Large ribosomal subunit protein eL34 (Rpl34), Mus musculus (entries 1 to 260 of 521)

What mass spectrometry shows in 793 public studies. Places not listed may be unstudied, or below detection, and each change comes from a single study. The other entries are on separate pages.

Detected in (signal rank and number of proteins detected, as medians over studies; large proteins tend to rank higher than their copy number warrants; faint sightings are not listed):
* pancreatic cancer organoids [rank 68 of 5100 (1 study)]
* MEF cells [rank 80 of 5100 (1 study)]
* cancer-associated fibroblasts [rank 90 of 5500 (1 study)]
* Paneth cells [rank 92 of 4600 (1 study)]
* neuroblastoma tumor [rank 130 of 8200 (2 studies, 120 to 140)]
* Paneth cells (Mus musculus with Salmonella enterica) [rank 94 of 4600 (1 study)]
* marginal zone B cells [rank 100 of 4900 (1 study)]
* splenic marginal zone B cells [rank 100 of 4900 (1 study)]
* primary neurons [rank 160 of 9200 (1 study)]
* BMA3.1A7 cells [rank 120 of 5500 (1 study)]
* pancreas [rank 150 of 7400 (2 studies, 140 to 150)]
* paw skin [rank 170 of 6900 (2 studies, 160 to 170)]
* hematopoietic progenitor cells [rank 160 of 6600 (1 study)]
* CGR8 cells [rank 170 of 6000 (1 study)]
* blood progenitor cells [rank 210 of 8300 (1 study)]
* small intestine [rank 200 of 6900 (1 study)]
* cultured microglia [rank 210 of 7000 (1 study)]
* small cell lung cancer cells [rank 190 of 5700 (1 study)]
* spinal cord macrophages [rank 240 of 8400 (1 study)]
* RAW264.7 cells (Mus musculus with Streptococcus suis) [rank 140 of 2800 (1 study)]
* anterior presomitic mesoderm [rank 230 of 7500 (1 study)]
* Pfa1 embryonic fibroblasts [rank 120 of 1900 (1 study)]
* tenocytes [rank 210 of 6200 (1 study)]
* posterior presomitic mesoderm [rank 230 of 7400 (1 study)]
* CD8+ T cells [rank 220 of 6500 (15 studies, middle half 140 to 570)]
* BV-2 cells [rank 220 of 6000 (5 studies, 150 to 480)]
* GT1-7 cells [rank 170 of 3700 (1 study)]
* hepatoma cells [rank 260 of 8600 (1 study)]
* Hepa 1-6 cells [rank 220 of 6100 (2 studies, 130 to 320)]
* pluripotent stem cells [rank 250 of 7000 (1 study)]
* Pfa1 cells [rank 190 of 4100 (1 study)]
* somites [rank 260 of 7500 (1 study)]
* hematopoietic stem cells [rank 210 of 4900 (2 studies, 100 to 320)]
* immortalized bone marrow-derived macrophages [rank 210 of 4300 (4 studies, 190 to 1000)]
* J774A.1 cells [rank 180 of 3200 (2 studies, 170 to 180)]
* naive CD8+ T cells [rank 220 of 4700 (2 studies)]
* induced regulatory T cells [rank 200 of 3800 (1 study)]
* granulosa cells [rank 190 of 3200 (1 study)]
* dorsal root ganglion [rank 300 of 7900 (3 studies, 290 to 3200)]
* embryonic fibroblasts [rank 250 of 4800 (26 studies, middle half 140 to 850)]
* intestinal crypts [rank 220 of 3800 (2 studies, 200 to 240)]
* prostate [rank 200 of 3100 (2 studies, 170 to 230)]
* C2C12 cells [rank 290 of 6100 (2 studies, 190 to 390)]
* γδT17 cells [rank 300 of 6100 (1 study)]
* intestinal epithelial cells [rank 330 of 7300 (1 study)]
* cytotoxic T cells [rank 320 of 6600 (5 studies, 170 to 520)]
* olfactory bulb [rank 290 of 5200 (2 studies, 180 to 400)]
* splenic red pulp macrophages [rank 320 of 6400 (1 study)]
* kidney glomerulus [rank 380 of 8800 (1 study)]
* lymph node T cells [rank 340 of 7000 (1 study)]
* AML12 cells [rank 260 of 4100 (3 studies, 210 to 570)]
* peritoneal macrophages [rank 340 of 6800 (1 study)]
* embryonic stem cells [rank 300 of 4900 (26 studies, middle half 140 to 540)]
* MPC3 cells [rank 220 of 2500 (1 study)]
* T cells [rank 320 of 5100 (4 studies, 100 to 1100)]
* small intestine epithelium [rank 300 of 4200 (2 studies, 170 to 430)]
* LLC cells [rank 340 of 5500 (1 study)]
* lineage-negative bone marrow cells [rank 290 of 4000 (1 study)]
* Neuro-2a cells [rank 340 of 5200 (4 studies, 240 to 480)]
* submandibular gland [rank 290 of 3900 (1 study)]
* bone marrow monocytes [rank 300 of 4100 (1 study)]
* jejunum [rank 350 of 5400 (3 studies, 200 to 990)]
* spleen [rank 380 of 6300 (12 studies, middle half 320 to 780)]
* pancreatic epithelial cells [rank 360 of 5400 (1 study)]
* forebrain excitatory neurons [rank 340 of 4700 (1 study)]
* intestinal organoids [rank 330 of 4600 (3 studies, 330 to 770)]
* gastric epithelial cells [rank 330 of 4400 (1 study)]
* pancreatic cancer cells [rank 420 of 7100 (1 study)]
* inhibitory forebrain neurons [rank 310 of 3800 (1 study)]
* IMG microglial cells [rank 440 of 7700 (2 studies, 380 to 510)]
* T-cell blasts [rank 320 of 4100 (1 study)]
* mIMCD-3 cells [rank 360 of 5100 (2 studies, 140 to 590)]
* preCFU-E bone marrow progenitors [rank 340 of 4400 (1 study)]
* mast cells [rank 420 of 6600 (1 study)]
* Hoxb8 progenitor cells [rank 350 of 4800 (1 study)]
* colon (Mus musculus with Citrobacter rodentium) [rank 350 of 4700 (1 study)]
* CLU177 cells [rank 330 of 4100 (1 study)]
* macrophages [rank 390 of 5500 (2 studies, 120 to 660)]
* leukemia stem cells [rank 410 of 6100 (2 studies, 49 to 770)]
* spinal cord neural stem cells [rank 390 of 5400 (1 study)]
* adipose tissue [rank 430 of 6500 (1 study)]
* calvarial osteoblasts [rank 380 of 4800 (1 study)]
* stomach [rank 480 of 7700 (3 studies, 180 to 3000)]
* thoracic aorta [rank 490 of 7900 (1 study)]
* kidney medullary cells [rank 370 of 4200 (1 study)]
* ileum [rank 340 of 3600 (2 studies, 230 to 460)]
* NIH-3T3 cells [rank 380 of 4300 (9 studies, middle half 310 to 390)]
* bone marrow-derived macrophages (Mus musculus with Mycobacterium avium) [rank 270 of 2100 (1 study)]
* CD4+ T cells [rank 460 of 6100 (9 studies, middle half 350 to 1000)]
* bone marrow inflammatory monocytes [rank 490 of 6700 (1 study)]
* osteoclasts [rank 350 of 3400 (1 study)]
* natural killer cells [rank 410 of 4600 (2 studies, 200 to 620)]
* embryo [rank 450 of 5400 (2 studies, 290 to 600)]
* immortalized macrophages [rank 360 of 3400 (2 studies, 250 to 460)]
* preMegE bone marrow progenitors [rank 400 of 4200 (1 study)]
* blastocyst [rank 400 of 4200 (5 studies, 190 to 900)]
* Ba/F3 cells [rank 430 of 4900 (3 studies, 400 to 970)]
* spermatogonia [rank 480 of 5900 (2 studies)]
* gastruloids [rank 440 of 5000 (1 study)]
* MutuDC cells [rank 500 of 6400 (1 study)]
* LM3 cells [rank 480 of 5800 (1 study)]
* superior mesenteric artery [rank 310 of 2400 (1 study)]
* RIL-175 cells [rank 280 of 1900 (1 study)]
* mammary tumor cells [rank 340 of 2800 (2 studies, 88 to 590)]
* skeletal muscle fibers [rank 250 of 1500 (3 studies, 210 to 1300)]
* 3T3-L1 adipocytes [rank 350 of 3000 (1 study)]
* primary myoblasts [rank 460 of 5000 (2 studies, 270 to 660)]
* abscess interface (Mus musculus with Staphylococcus aureus) [rank 310 of 2200 (1 study)]
* NSC-34 cells [rank 530 of 6300 (1 study)]
* alveolar macrophages [rank 430 of 4000 (1 study)]
* RAW264.7 cells [rank 420 of 3800 (6 studies, 230 to 790)]
* thymus [rank 610 of 7800 (3 studies, 200 to 620)]
* CT26 cells [rank 320 of 2100 (1 study)]
* reticulocytes [rank 310 of 2000 (1 study)]
* peritoneal exudate cells [rank 480 of 4700 (1 study)]
* ileum (Mus musculus with Schistosoma mansoni) [rank 230 of 1100 (1 study)]
* N9 microglia [rank 560 of 6300 (1 study)]
* bEnd.3 cells [rank 520 of 5300 (2 studies, 460 to 580)]
* head [rank 540 of 5800 (1 study)]
* cortical projection neurons [rank 270 of 1400 (1 study)]
* cecal submucosal edema [rank 330 of 2100 (1 study)]
* cultured hippocampal neurons [rank 490 of 4400 (1 study)]
* pre-B cells [rank 410 of 3100 (1 study)]
* cardiac outflow tract [rank 600 of 6200 (1 study)]
* Hoxb8-FL cells [rank 390 of 2600 (1 study)]
* fibroblasts [rank 610 of 6400 (2 studies, 480 to 730)]
* colon epithelium (Mus musculus with Citrobacter rodentium) [rank 620 of 6300 (1 study)]
* tendon [rank 420 of 3000 (2 studies, 350 to 500)]
* colon [rank 460 of 3400 (11 studies, middle half 340 to 610)]
* distal colon [rank 610 of 6000 (1 study)]
* spleen B cells [rank 610 of 5900 (2 studies, 380 to 850)]
* embryonic cerebral cortex [rank 630 of 6200 (2 studies, 370 to 890)]
* colon crypt stem cells [rank 320 of 1600 (1 study)]
* bone marrow-derived macrophages [rank 610 of 5600 (10 studies, middle half 310 to 950)]
* tibialis anterior muscle [rank 440 of 3000 (1 study)]
* B16 cells [rank 610 of 5600 (1 study)]
* Y1 cells [rank 480 of 3400 (1 study)]
* muscle-tendon junction [rank 480 of 3400 (1 study)]
* AML cells [rank 620 of 5600 (1 study)]
* back skin dermis [rank 360 of 1900 (1 study)]
* J774A.1 cells (Mus musculus with Mycobacterium smegmatis) [rank 180 of 430 (1 study)]
* bone marrow-derived dendritic cells [rank 460 of 2900 (2 studies, 450 to 460)]
* B16-F10 cells [rank 730 of 7400 (1 study)]
* neural progenitor cells [rank 410 of 2400 (3 studies, 29 to 740)]
* Purkinje cells [rank 440 of 2600 (1 study)]
* lens [rank 480 of 3100 (2 studies, 270 to 680)]
* muscle stem cells [rank 660 of 5900 (2 studies, 280 to 1000)]
* C2C12 myoblasts [rank 360 of 1700 (1 study)]
* C2C12 myotubes [rank 540 of 3800 (3 studies, 360 to 1400)]
* left ventricle [rank 610 of 4800 (5 studies, 480 to 1200)]
* EpH4 cells [rank 380 of 1800 (1 study)]
* right atrium [rank 660 of 5500 (2 studies, 590 to 720)]
* bone marrow-derived dendritic cells (Mus musculus with Murine coronavirus) [rank 450 of 2600 (1 study)]
* left atrium [rank 650 of 5300 (2 studies, 480 to 820)]
* colon absorptive progenitor cells [rank 360 of 1600 (1 study)]
* cecum [rank 580 of 4200 (1 study)]
* MH22a cells [rank 720 of 6300 (1 study)]
* proximal colon [rank 700 of 5900 (1 study)]
* tail tendon [rank 440 of 2300 (1 study)]
* hippocampal CA pyramidal cell layer [rank 560 of 3800 (1 study)]
* cortical neurons [rank 650 of 4900 (9 studies, middle half 400 to 1200)]
* neural stem cells [rank 590 of 4000 (3 studies, 200 to 850)]
* fetal liver HSPCs [rank 580 of 3800 (1 study)]
* round spermatids [rank 800 of 7000 (1 study)]
* ovary [rank 790 of 6900 (2 studies, 680 to 900)]
* hepatocytes [rank 780 of 6600 (3 studies, 260 to 980)]
* sublingual gland [rank 600 of 3900 (1 study)]
* cerebellum [rank 740 of 5700 (8 studies, middle half 570 to 850)]
* colon secretory progenitor cells [rank 330 of 1100 (1 study)]
* morula [rank 400 of 1600 (3 studies, 360 to 430)]
* sciatic nerve [rank 820 of 6700 (4 studies, 450 to 1900)]
* liver [rank 700 of 4800 (84 studies, middle half 550 to 1100)]
* ear dermis [rank 470 of 2000 (1 study)]
* LSK hematopoietic stem and progenitor cells [rank 420 of 1500 (1 study)]
* bone marrow pro/pre-B cells [rank 700 of 4200 (1 study)]
* microglia [rank 810 of 5600 (10 studies, middle half 440 to 1400)]
* 8-cell embryo [rank 640 of 3400 (2 studies, 520 to 760)]
* gonadal white adipocytes [rank 960 of 7600 (1 study)]
* Hoxb8-derived macrophages [rank 790 of 5100 (2 studies, 610 to 980)]
* kidney cortex [rank 470 of 1800 (1 study)]
* colon enterocytes [rank 430 of 1500 (1 study)]
* liver sinusoidal endothelial cells [rank 910 of 6500 (1 study)]
* glomeruli [rank 1100 of 9700 (1 study)]
* cerebral microvessels [rank 550 of 2300 (1 study)]
* kidney [rank 820 of 5200 (20 studies, middle half 760 to 1800)]
* kidney tubules [rank 900 of 6100 (2 studies, 880 to 920)]
* activated B cells [rank 1000 of 7800 (2 studies, 300 to 1700)]
* glomerulus [rank 750 of 4200 (5 studies, 240 to 2600)]
* blood myeloid cells [rank 900 of 6000 (1 study)]
* cardiomyocytes [rank 880 of 5800 (2 studies, 610 to 1200)]
* kidney abscess (Mus musculus with Staphylococcus aureus) [rank 540 of 2100 (1 study)]
* brown adipose tissue [rank 770 of 4300 (11 studies, middle half 680 to 980)]
* preosteoclasts [rank 880 of 5600 (1 study)]
* MC3T3 cells [rank 260 of 480 (1 study)]
* bone marrow [rank 610 of 2600 (5 studies, 230 to 1100)]
* colon epithelial cells [rank 820 of 4700 (5 studies, 410 to 2800)]
* periodontal ligament [rank 270 of 500 (1 study)]
* lung tumor-derived cells [rank 510 of 1800 (1 study)]
* pancreatic islets [rank 910 of 5700 (6 studies, 150 to 2700)]
* colonic mucus [rank 470 of 1500 (1 study)]
* striatum [rank 920 of 5700 (7 studies, 210 to 2600)]
* skin [rank 630 of 2600 (4 studies, 140 to 1300)]
* reprogrammed hepatocytes [rank 760 of 3800 (1 study)]
* cortical astrocytes [rank 1000 of 6500 (1 study)]
* soleus muscle [rank 860 of 4800 (5 studies, 300 to 2700)]
* colon tuft cells [rank 360 of 830 (1 study)]
* back skin [rank 750 of 3600 (1 study)]
* oocytes [rank 670 of 2800 (6 studies, 220 to 1100)]
* intestine [rank 980 of 6000 (4 studies, 330 to 2000)]
* skeletal muscle [rank 730 of 3300 (13 studies, middle half 510 to 890)]
* testis [rank 950 of 5500 (8 studies, middle half 570 to 1200)]
* extensor digitorum longus muscle [rank 740 of 3400 (2 studies, 530 to 950)]
* dentate gyrus granule cell layer [rank 780 of 3700 (1 study)]
* lens fiber cells [rank 620 of 2300 (1 study)]
* Th2 cells [rank 1100 of 7200 (2 studies, 460 to 1700)]
* MIN6 cells [rank 980 of 5600 (2 studies, 720 to 1300)]
* heart left ventricle [rank 890 of 4600 (4 studies, 460 to 1400)]
* embryonic heart ventricle [rank 290 of 500 (1 study)]
* Hoxb8-derived neutrophils [rank 830 of 3900 (1 study)]
* ML-1 cells [rank 1100 of 7000 (1 study)]
* retina [rank 890 of 4500 (12 studies, middle half 680 to 1100)]
* right ventricle [rank 930 of 4800 (4 studies, 540 to 1300)]
* peritoneal mast cells [rank 930 of 4700 (1 study)]
* neocortex [rank 970 of 5100 (1 study)]
* hippocampal neurons [rank 1200 of 7300 (2 studies, 400 to 1900)]
* lung [rank 970 of 5000 (17 studies, middle half 470 to 1700)]
* blood basophils [rank 840 of 3700 (1 study)]
* iKras PDAC cells [rank 990 of 5100 (1 study)]
* forebrain [rank 1200 of 7600 (1 study)]
* retinal progenitor cells [rank 950 of 4700 (1 study)]
* calvaria [rank 940 of 4600 (1 study)]
* motor cortex [rank 640 of 2100 (1 study)]
* sperm [rank 910 of 4200 (3 studies, 820 to 2300)]
* E0771 cells [rank 1100 of 6000 (1 study)]
* kidney (Mus musculus with Mouse kidney parvovirus) [rank 650 of 2100 (1 study)]
* glomerular endothelial cells [rank 900 of 4000 (1 study)]
* cortical GFP-negative cells [rank 900 of 3900 (2 studies, 880 to 920)]
* cerebral cortex [rank 1100 of 5600 (12 studies, middle half 760 to 1800)]
* subcutaneous white adipose tissue [rank 1200 of 6100 (3 studies, 930 to 4200)]
* epididymal white adipose tissue [rank 1000 of 4800 (5 studies, 540 to 1300)]
* bone marrow neutrophils [rank 950 of 4000 (3 studies, 920 to 990)]
* Th17 cells [rank 1000 of 4600 (2 studies, 310 to 1700)]
* lung adenocarcinoma cells [rank 1100 of 5500 (1 study)]
* spinal cord [rank 890 of 3400 (4 studies, 410 to 1200)]
* cortical cultures [rank 1000 of 4200 (1 study)]
* saliva [rank 800 of 2700 (1 study)]
* quadriceps muscle [rank 990 of 4000 (3 studies, 450 to 1100)]
* circle of Willis [rank 1000 of 4000 (1 study)]
* podocytes [rank 940 of 3500 (1 study)]
* cortico-hippocampal neurons [rank 970 of 3800 (1 study)]
* splenic CD4+ T cells [rank 670 of 1700 (1 study)]
* blood plasma [rank 820 of 2400 (1 study)]
* mesangial cells [rank 990 of 3500 (1 study)]
* skin fibroblasts [rank 1300 of 5400 (1 study)]
* brainstem [rank 1200 of 5000 (2 studies, 480 to 2000)]
* gastrocnemius muscle [rank 1000 of 3400 (5 studies, 220 to 1800)]
* late 1-cell embryo [rank 1300 of 5200 (2 studies, 680 to 1900)]
* cornea [rank 530 of 880 (1 study)]
* activated splenocytes [rank 1300 of 5000 (1 study)]
* ventral tegmental area [rank 1000 of 3200 (1 study)]